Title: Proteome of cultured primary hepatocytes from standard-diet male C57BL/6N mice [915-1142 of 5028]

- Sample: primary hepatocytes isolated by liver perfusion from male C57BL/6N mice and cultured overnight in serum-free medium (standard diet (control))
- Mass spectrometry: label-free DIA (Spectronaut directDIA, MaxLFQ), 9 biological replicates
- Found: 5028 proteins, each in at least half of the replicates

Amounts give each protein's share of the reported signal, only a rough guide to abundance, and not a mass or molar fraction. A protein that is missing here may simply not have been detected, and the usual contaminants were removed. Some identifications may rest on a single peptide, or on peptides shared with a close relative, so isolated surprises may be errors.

915. Prdx4 (Peroxiredoxin-4) [O08807]  0.016%
916. Hic2 (Hypermethylated in cancer 2 protein) [Q9JLZ6]  0.016%
917. Ndufs5 (NADH dehydrogenase [ubiquinone] iron-sulfur protein 5) [Q99LY9]  0.016%
918. Gstm2 (Glutathione S-transferase Mu 2) [P15626]  0.015%
919. Srsf2 (Serine/arginine-rich splicing factor 2) [Q62093]  0.015%
920. Pmm2 (Phosphomannomutase 2) [Q9Z2M7]  0.015%
921. Fahd1 (Oxaloacetate tautomerase FAHD1, mitochondrial) [Q8R0F8]  0.015%
922. Ola1 (Obg-like ATPase 1) [Q9CZ30]  0.015%
923. Flna (Filamin-A) [Q8BTM8]  0.015%
924. Scarb2 (Lysosome membrane protein 2) [O35114]  0.015%
925. Nudt19 (Acyl-coenzyme A diphosphatase NUDT19) [P11930]  0.015%
926. Erap1 (Endoplasmic reticulum aminopeptidase 1) [Q9EQH2]  0.015%
927. Cers2 (Ceramide synthase 2) [Q924Z4]  0.015%
928. Hmgb1 (High mobility group protein B1) [P63158]  0.015%
929. Twf1 (Twinfilin-1) [Q91YR1]  0.015%
930. Agmat (Guanidino acid hydrolase, mitochondrial) [A2AS89]  0.015%
931. Eif2s2 (Eukaryotic translation initiation factor 2 subunit 2) [Q99L45]  0.015%
932. Psmd13 (26S proteasome non-ATPase regulatory subunit 13) [Q9WVJ2]  0.015%
933. Sec63 (Translocation protein SEC63 homolog) [Q8VHE0]  0.015%
934. Gstt3 (Glutathione S-transferase theta-3) [Q99L20]  0.015%
935. Saa2 (Serum amyloid A-2 protein) [P05367]  0.015%
936. Slc22a28 (Predicted gene, EG434674) [B2RT89]  0.015%
937. Psmb3 (Proteasome subunit beta type-3) [Q9R1P1]  0.015%
938. Snrpb/Snrpn (Small nuclear ribonucleoprotein-associated protein B) [P27048]  0.015%
939. Cfl2 (Cofilin-2) [P45591]  0.015%
940. Ca5a (Carbonic anhydrase 5A, mitochondrial) [P23589]  0.015%
941. Abcb11 (Bile salt export pump) [Q9QY30]  0.015%
942. Aacs (Acetoacetyl-CoA synthetase) [Q9D2R0]  0.015%
943. Cyp7b1 (Cytochrome P450 7B1) [Q60991]  0.015%
944. Ctsa (Lysosomal protective protein) [P16675]  0.015%
945. Eif3l (Eukaryotic translation initiation factor 3 subunit L) [Q8QZY1]  0.015%
946. Rab6a (Ras-related protein Rab-6A) [P35279]  0.015%
947. Rab14 (Ras-related protein Rab-14) [Q91V41]  0.015%
948. Mbl2 (Mannose-binding protein C) [P41317]  0.015%
949. Stbd1 (Starch-binding domain-containing protein 1) [Q8C7E7]  0.015%
950. Rab2a (Ras-related protein Rab-2A) [P53994]  0.015%
951. Ide (Insulin-degrading enzyme) [Q8CGB9]  0.015%
952. Crebzf (CREB/ATF bZIP transcription factor) [Q91ZR3]  0.014%
953. Cyp4a10 (Cytochrome P450 4A10) [O88833]  0.014%
954. Rmdn3 (Regulator of microtubule dynamics protein 3) [Q3UJU9]  0.014%
955. Sorbs2 (Sorbin and SH3 domain-containing protein 2) [Q3UTJ2]  0.014%
956. Tomm70 (Mitochondrial import receptor subunit TOM70) [Q9CZW5]  0.014%
957. Copg1 (Coatomer subunit gamma-1) [Q9QZE5]  0.014%
958. Tomm40 (Mitochondrial import receptor subunit TOM40 homolog) [Q9QYA2]  0.014%
959. Capzb (F-actin-capping protein subunit beta) [P47757]  0.014%
960. Arsb (Arylsulfatase B) [P50429]  0.014%
961. Myg1 (MYG1 exonuclease) [Q9JK81]  0.014%
962. Adss2 (Adenylosuccinate synthetase isozyme 2) [P46664]  0.014%
963. Psmd12 (26S proteasome non-ATPase regulatory subunit 12) [Q9D8W5]  0.014%
964. Ppt1 (Palmitoyl-protein thioesterase 1) [O88531]  0.014%
965. Entpd5 (Ectonucleoside triphosphate diphosphohydrolase 5) [Q9WUZ9]  0.014%
966. Eif3f (Eukaryotic translation initiation factor 3 subunit F) [Q9DCH4]  0.014%
967. Xylb (Xylulose kinase) [Q3TNA1]  0.014%
968. Cald1 (Caldesmon 1) [Q8VCQ8]  0.014%
969. Pura (Transcriptional activator protein Pur-alpha) [P42669]  0.014%
970. Ndufv2 (NADH dehydrogenase [ubiquinone] flavoprotein 2, mitochondrial) [Q9D6J6]  0.014%
971. Morc2a (ATPase MORC2A) [Q69ZX6]  0.014%
972. Asns (Asparagine synthetase [glutamine-hydrolyzing]) [Q61024]  0.014%
973. Ufd1 (Ubiquitin recognition factor in ER-associated degradation protein 1) [P70362]  0.014%
974. Srp68 (Signal recognition particle subunit SRP68) [Q8BMA6]  0.014%
975. Htatip2 (Protein HTATIP2) [Q9Z2G9]  0.014%
976. Apol9b (Apolipoprotein L 9b) [Q8C7I4]  0.014%
977. Rps27l (Small ribosomal subunit protein eS27-like) [Q6ZWY3]  0.014%
978. Eif3d (Eukaryotic translation initiation factor 3 subunit D) [O70194]  0.014%
979. F3 (Tissue factor) [P20352]  0.014%
980. Rpl29 (Large ribosomal subunit protein eL29) [P47915]  0.014%
981. Plscr1 (Phospholipid scramblase 1) [Q9JJ00]  0.014%
982. Arpc5 (Actin-related protein 2/3 complex subunit 5) [Q9CPW4]  0.014%
983. Tmt1a (Methyltransferase like 7A1) [Q8C6B0]  0.014%
984. Hsd17b11 (Estradiol 17-beta-dehydrogenase 11) [Q9EQ06]  0.014%
985. Actg1 (Actin, cytoplasmic 2) [P63260]  0.014%
986. Fus (RNA-binding protein FUS) [P56959]  0.014%
987. Psmd5 (26S proteasome non-ATPase regulatory subunit 5) [Q8BJY1]  0.014%
988. Flad1 (FAD synthase) [Q8R123]  0.014%
989. Ppif (Peptidyl-prolyl cis-trans isomerase F, mitochondrial) [Q99KR7]  0.014%
990. Stoml2 (Stomatin-like protein 2, mitochondrial) [Q99JB2]  0.014%
991. Uso1 (General vesicular transport factor p115) [Q9Z1Z0]  0.014%
992. Uggt1 (UDP-glucose:glycoprotein glucosyltransferase 1) [Q6P5E4]  0.014%
993. Iigp1 (Interferon-inducible GTPase 1) [Q9QZ85]  0.014%
994. Rras (Ras-related protein R-Ras) [P10833]  0.014%
995. Ap2s1 (AP-2 complex subunit sigma) [P62743]  0.014%
996. Pdlim5 (PDZ and LIM domain protein 5) [Q8CI51]  0.014%
997. Eprs1 (Bifunctional glutamate/proline--tRNA ligase) [Q8CGC7]  0.014%
998. Msra (Mitochondrial peptide methionine sulfoxide reductase) [Q9D6Y7]  0.013%
999. Sema3f (Semaphorin-3F) [O88632]  0.013%
1000. Bzw1 (eIF5-mimic protein 2) [Q9CQC6]  0.013%
1001. Crot (Peroxisomal carnitine O-octanoyltransferase) [Q9DC50]  0.013%
1002. Sacm1l (Phosphatidylinositol-3-phosphatase SAC1) [Q9EP69]  0.013%
1003. L2hgdh (L-2-hydroxyglutarate dehydrogenase, mitochondrial) [Q91YP0]  0.013%
1004. Dpp3 (Dipeptidyl peptidase 3) [Q99KK7]  0.013%
1005. Hars1 (Histidine--tRNA ligase, cytoplasmic) [Q61035]  0.013%
1006. Apoo (MICOS complex subunit Mic26) [Q9DCZ4]  0.013%
1007. Pacsin2 (Protein kinase C and casein kinase substrate in neurons protein 2) [Q9WVE8]  0.013%
1008. Psmd1 (26S proteasome non-ATPase regulatory subunit 1) [Q3TXS7]  0.013%
1009. Fkbp4 (Peptidyl-prolyl cis-trans isomerase FKBP4) [P30416]  0.013%
1010. Abce1 (ATP-binding cassette sub-family E member 1) [P61222]  0.013%
1011. Ndufb7 (NADH dehydrogenase [ubiquinone] 1 beta subcomplex subunit 7) [Q9CR61]  0.013%
1012. Scly (Selenocysteine lyase) [A0A0R4J069]  0.013%
1013. Acot3 (Acyl-coenzyme A thioesterase 3) [Q9QYR7]  0.013%
1014. Rbp4 (Retinol-binding protein 4) [Q00724]  0.013%
1015. Pdlim1 (PDZ and LIM domain protein 1) [O70400]  0.013%
1016. Ndufa11 (NADH dehydrogenase [ubiquinone] 1 alpha subcomplex subunit 11) [Q9D8B4]  0.013%
1017. Spcs3 (Signal peptidase complex subunit 3) [Q6ZWQ7]  0.013%
1018. Lgmn (Legumain) [O89017]  0.013%
1019. Anp32b (Acidic leucine-rich nuclear phosphoprotein 32 family member B) [Q9EST5]  0.013%
1020. Pgls (6-phosphogluconolactonase) [Q9CQ60]  0.013%
1021. Prxl2a (Peroxiredoxin-like 2A) [Q9CYH2]  0.013%
1022. Dnaja1 (DnaJ homolog subfamily A member 1) [P63037]  0.013%
1023. Isoc1 (Isochorismatase domain-containing protein 1) [Q91V64]  0.013%
1024. Apeh (Acylamino-acid-releasing enzyme) [Q8R146]  0.013%
1025. Kpnb1 (Importin subunit beta-1) [P70168]  0.013%
1026. Ap1b1 (AP-1 complex subunit beta-1) [O35643]  0.013%
1027. Acss2 (Acetyl-coenzyme A synthetase, cytoplasmic) [Q9QXG4]  0.013%
1028. Mtdh (Protein LYRIC) [Q80WJ7]  0.013%
1029. Nono (Non-POU domain-containing octamer-binding protein) [Q99K48]  0.013%
1030. Psmb7 (Proteasome subunit beta type-7) [P70195]  0.013%
1031. Sec23b (Protein transport protein Sec23B) [Q9D662]  0.013%
1032. Uqcr11 (Cytochrome b-c1 complex subunit 10) [Q9CPX8]  0.013%
1033. Sec24a (Protein transport protein Sec24A) [Q3U2P1]  0.013%
1034. Ugt1a5 (UDP-glucuronosyltransferase) [B2RT14]  0.013%
1035. Mavs (Mitochondrial antiviral-signaling protein) [Q8VCF0]  0.013%
1036. Khsrp (Far upstream element-binding protein 2) [Q3U0V1]  0.013%
1037. Cyp4a14 (Cytochrome P450 4A14) [O35728]  0.013%
1038. Ethe1 (Persulfide dioxygenase ETHE1, mitochondrial) [Q9DCM0]  0.013%
1039. Paics (Bifunctional phosphoribosylaminoimidazole carboxylase/phosphoribosylaminoimidazole succinocarboxamide synthetase) [Q9DCL9]  0.013%
1040. Mrps18b (Small ribosomal subunit protein mS40) [Q99N84]  0.013%
1041. Iars2 (Isoleucine--tRNA ligase, mitochondrial) [Q8BIJ6]  0.013%
1042. Eif4b (Eukaryotic translation initiation factor 4B) [Q8BGD9]  0.013%
1043. Ndufs6 (NADH dehydrogenase [ubiquinone] iron-sulfur protein 6, mitochondrial) [P52503]  0.013%
1044. Map4 (Microtubule-associated protein 4) [P27546]  0.013%
1045. Clpp (ATP-dependent Clp protease proteolytic subunit, mitochondrial) [O88696]  0.013%
1046. Papss2 (Bifunctional 3'-phosphoadenosine 5'-phosphosulfate synthase 2) [O88428]  0.012%
1047. Arl6ip5 (PRA1 family protein 3) [Q8R5J9]  0.012%
1048. Q91V76 (Ester hydrolase C11orf54 homolog)  0.012%
1049. Dhfr (Dihydrofolate reductase) [P00375]  0.012%
1050. Psmg2 (Proteasome assembly chaperone 2) [Q9EST4]  0.012%
1051. Gldc (Glycine dehydrogenase (decarboxylating), mitochondrial) [Q91W43]  0.012%
1052. Cdc37 (Hsp90 co-chaperone Cdc37) [Q61081]  0.012%
1053. Cyp2c23 (Cytochrome P450 2C44) [E9Q5K4]  0.012%
1054. Gusb (Beta-glucuronidase) [P12265]  0.012%
1055. Heatr1 (HEAT repeat-containing protein 1) [G3X9B1]  0.012%
1056. Plin3 (Perilipin-3) [Q9DBG5]  0.012%
1057. Picalm (Phosphatidylinositol-binding clathrin assembly protein) [Q7M6Y3]  0.012%
1058. Hnrnph2 (Heterogeneous nuclear ribonucleoprotein H2) [P70333]  0.012%
1059. C4b (Complement C4-B) [P01029]  0.012%
1060. Vat1 (Synaptic vesicle membrane protein VAT-1 homolog) [Q62465]  0.012%
1061. Ptrh2 (Peptidyl-tRNA hydrolase 2, mitochondrial) [Q8R2Y8]  0.012%
1062. Bag3 (BAG family molecular chaperone regulator 3) [Q9JLV1]  0.012%
1063. Rab10 (Ras-related protein Rab-10) [P61027]  0.012%
1064. Psma3 (Proteasome subunit alpha type-3) [O70435]  0.012%
1065. Cap1 (Adenylyl cyclase-associated protein 1) [P40124]  0.012%
1066. Steap4 (Metalloreductase STEAP4) [Q923B6]  0.012%
1067. Poldip2 (Polymerase delta-interacting protein 2) [Q91VA6]  0.012%
1068. Mtx2 (Metaxin-2) [O88441]  0.012%
1069. Sec24d (SEC24 homolog D, COPII coat complex component) [Q6NXL1]  0.012%
1070. Rab1b (Ras-related protein Rab-1B) [Q9D1G1]  0.012%
1071. Acad9 (Complex I assembly factor ACAD9, mitochondrial) [Q8JZN5]  0.012%
1072. Fkbp11 (Peptidyl-prolyl cis-trans isomerase FKBP11) [Q9D1M7]  0.012%
1073. Eps8l2 (Epidermal growth factor receptor kinase substrate 8-like protein 2) [Q99K30]  0.012%
1074. Manf (Mesencephalic astrocyte-derived neurotrophic factor) [Q9CXI5]  0.012%
1075. Tm9sf2 (Transmembrane 9 superfamily member 2) [P58021]  0.012%
1076. Cyp51a1 (Lanosterol 14-alpha demethylase) [Q8K0C4]  0.012%
1077. Gcat (2-amino-3-ketobutyrate coenzyme A ligase, mitochondrial) [O88986]  0.012%
1078. Hm13 (Signal peptide peptidase) [Q9D8V0]  0.012%
1079. Lpcat3 (Lysophospholipid acyltransferase 5) [Q91V01]  0.012%
1080. Asah1 (Acid ceramidase) [Q9WV54]  0.012%
1081. Mecr (Enoyl-[acyl-carrier-protein] reductase, mitochondrial) [Q9DCS3]  0.012%
1082. Coq8a (Atypical kinase COQ8A, mitochondrial) [Q60936]  0.012%
1083. Slco1a1 (Solute carrier organic anion transporter family member 1A1) [Q9QXZ6]  0.012%
1084. Hnrnpu (Heterogeneous nuclear ribonucleoprotein U) [Q8VEK3]  0.012%
1085. Arf6 (ADP-ribosylation factor 6) [P62331]  0.012%
1086. Dync1h1 (Cytoplasmic dynein 1 heavy chain 1) [Q9JHU4]  0.012%
1087. Fmo1 (Flavin-containing monooxygenase 1) [P50285]  0.012%
1088. Ftl1 (Ferritin) [Q9CPX4]  0.012%
1089. Sar1b (Small COPII coat GTPase SAR1B) [Q9CQC9]  0.012%
1090. Itgb1 (Integrin beta-1) [P09055]  0.012%
1091. Npm1 (Nucleophosmin) [Q61937]  0.012%
1092. G3bp1 (Ras GTPase-activating protein-binding protein 1) [P97855]  0.012%
1093. Hsd17b6 (17-beta-hydroxysteroid dehydrogenase type 6) [Q9R092]  0.012%
1094. Psma5 (Proteasome subunit alpha type-5) [Q9Z2U1]  0.012%
1095. Thnsl2 (Threonine synthase-like 2) [Q80W22]  0.012%
1096. Gnpnat1 (Glucosamine 6-phosphate N-acetyltransferase) [Q9JK38]  0.012%
1097. Hsdl2 (Hydroxysteroid dehydrogenase-like protein 2) [Q2TPA8]  0.012%
1098. Tpd52l2 (Tumor protein D54) [Q9CYZ2]  0.012%
1099. Mpdu1 (Mannose-P-dolichol utilization defect 1 protein) [Q8R0J2]  0.012%
1100. Sfxn2 (Sideroflexin-2) [Q925N2]  0.012%
1101. Acot12 (Acetyl-coenzyme A thioesterase) [Q9DBK0]  0.012%
1102. Tm9sf4 (Transmembrane 9 superfamily member 4) [Q8BH24]  0.011%
1103. Dnah6 (Dynein, axonemal, heavy chain 6) [E9Q0B6]  0.011%
1104. Copb1 (Coatomer subunit beta) [Q9JIF7]  0.011%
1105. Adrm1 (Proteasomal ubiquitin receptor ADRM1) [Q9JKV1]  0.011%
1106. Tmem33 (Transmembrane protein 33) [Q9CR67]  0.011%
1107. Ddb1 (DNA damage-binding protein 1) [Q3U1J4]  0.011%
1108. Apoa4 (Apolipoprotein A-IV) [P06728]  0.011%
1109. Aimp2 (Aminoacyl tRNA synthase complex-interacting multifunctional protein 2) [Q8R010]  0.011%
1110. Cox7a2 (Cytochrome c oxidase subunit 7A2, mitochondrial) [P48771]  0.011%
1111. Hnrnpa3 (Heterogeneous nuclear ribonucleoprotein A3) [Q8BG05]  0.011%
1112. Nap1l1 (Nucleosome assembly protein 1-like 1) [P28656]  0.011%
1113. Blmh (Bleomycin hydrolase) [Q8R016]  0.011%
1114. Slc2a2 (Solute carrier family 2, facilitated glucose transporter member 2) [P14246]  0.011%
1115. Pex14 (Peroxisomal membrane protein PEX14) [Q9R0A0]  0.011%
1116. Rmdn2 (Regulator of microtubule dynamics protein 2) [Q8BSE0]  0.011%
1117. Iyd (Iodotyrosine deiodinase 1) [Q9DCX8]  0.011%
1118. Gne (Bifunctional UDP-N-acetylglucosamine 2-epimerase/N-acetylmannosamine kinase) [Q91WG8]  0.011%
1119. Selenoi (Ethanolaminephosphotransferase 1) [Q80TA1]  0.011%
1120. Fkbp3 (Peptidyl-prolyl cis-trans isomerase FKBP3) [Q62446]  0.011%
1121. Ahnak (AHNAK nucleoprotein) [E9Q616]  0.011%
1122. Glrx3 (Glutaredoxin-3) [Q9CQM9]  0.011%
1123. RTRAF (RNA transcription, translation and transport factor protein) [Q9CQE8]  0.011%
1124. Snrpe (Small nuclear ribonucleoprotein E) [P62305]  0.011%
1125. Rtn4 (Reticulon-4) [Q99P72]  0.011%
1126. Rps15 (Small ribosomal subunit protein uS19) [P62843]  0.011%
1127. Cluh (Clustered mitochondria protein homolog) [A0A0R4J140]  0.011%
1128. Slc25a42 (Mitochondrial coenzyme A transporter SLC25A42) [Q8R0Y8]  0.011%
1129. Eif3e (Eukaryotic translation initiation factor 3 subunit E) [P60229]  0.011%
1130. Lgsn (Lengsin) [Q8CIX8]  0.011%
1131. Bckdhb (2-oxoisovalerate dehydrogenase subunit beta, mitochondrial) [Q6P3A8]  0.011%
1132. Mrpl42 (Large ribosomal subunit protein mL42) [Q9CPV3]  0.011%
1133. Timm50 (Mitochondrial import inner membrane translocase subunit TIM50) [Q9D880]  0.011%
1134. Macrod1 (ADP-ribose glycohydrolase MACROD1) [Q922B1]  0.011%
1135. Sntb1 (Beta-1-syntrophin) [Q99L88]  0.011%
1136. Scrn2 (Secernin-2) [Q8VCA8]  0.011%
1137. Ociad1 (OCIA domain-containing protein 1) [Q9CRD0]  0.011%
1138. Higd1a (HIG1 domain family member 1A, mitochondrial) [Q9JLR9]  0.011%
1139. Oxsm (3-oxoacyl-[acyl-carrier-protein] synthase, mitochondrial) [Q9D404]  0.011%
1140. Acaca (Acetyl-CoA carboxylase 1) [Q5SWU9]  0.011%
1141. Dhcr7 (7-dehydrocholesterol reductase) [O88455]  0.011%
1142. Pmpcb (Mitochondrial-processing peptidase subunit beta) [Q9CXT8]  0.011%